**MSMEG_5786 Thiredoxin, Mycolicibacterium smegmatis**

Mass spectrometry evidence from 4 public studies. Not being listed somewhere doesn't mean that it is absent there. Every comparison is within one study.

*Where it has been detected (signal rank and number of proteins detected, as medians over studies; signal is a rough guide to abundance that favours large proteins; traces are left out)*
• cultured cells; no. 1800 of 3500 (3 studies, 840 to 2100)

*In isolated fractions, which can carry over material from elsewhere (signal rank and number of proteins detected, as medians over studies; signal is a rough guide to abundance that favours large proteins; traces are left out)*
• cultured cells, ribosomes; no. 360 of 3100 (1 study)

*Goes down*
• Mycolicibacterium smegmatis MC2 155 cultures grown in 7H9 medium; heat shock 45 °C for 3 h vs 37 °C, wild type: 1.7× (n=3)